Sus scrofa Dihydrolipoamide acetyltransferase component of pyruvate dehydrogenase complex (PDHX)

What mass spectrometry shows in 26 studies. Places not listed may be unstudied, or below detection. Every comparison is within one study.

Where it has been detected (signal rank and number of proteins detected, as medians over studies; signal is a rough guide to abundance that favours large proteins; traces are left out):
* left ventricle — #150 of 5000 (1 study)
* left atrium — #160 of 5200 (1 study)
* right ventricle — #170 of 5000 (1 study)
* right atrium — #180 of 5200 (1 study)
* heart — #270 of 2400 (1 study)
* heart left ventricle — #280 of 2400 (2 studies, 250 to 310)
* anterior pituitary cells — #570 of 6400 (1 study)
* sperm — #360 of 1800 (1 study)
* longissimus dorsi muscle — #630 of 5100 (1 study)
* sperm — #400 of 1700 (1 study)
* caudate nucleus — #860 of 5100 (1 study)
* cerebral cortex — #840 of 4600 (1 study)
* pancreatic ductal organoids — #1200 of 8300 (1 study)
* granulosa cells — #860 of 3700 (2 studies, 770 to 950)
* kidney — #940 of 3300 (1 study)
* vocal fold — #710 of 1600 (1 study)
* lung — #1300 of 4600 (1 study)
* liver — #1500 of 5600 (1 study)
* pancreas — #1800 of 6500 (2 studies, 1700 to 1800)
* fermented sausage (Sus scrofa with Lactococcus lactis) — #970 of 1900 (1 study)
* ileum — #1300 of 3300 (1 study)
* duodenum — #1500 of 3500 (1 study)
* distal colon — #1500 of 3200 (1 study)
* peripheral blood mononuclear cells — #1400 of 2800 (1 study)
* cecum — #1600 of 3500 (1 study)
* stomach pylorus — #1600 of 3000 (1 study)
* lung — #1900 of 4200 (2 studies, 1600 to 2300)
* IPEC-J2 cells — #1400 of 2000 (1 study)
* endometrium — #2500 of 5100 (1 study)
* jejunum — #2100 of 3500 (1 study)

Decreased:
* Duchenne muscular dystrophy model (DMD exon 52 deletion) vs wild type, in skeletal muscle (tibialis cranialis) of 3.5-month-old pigs: 2.6× (n=3)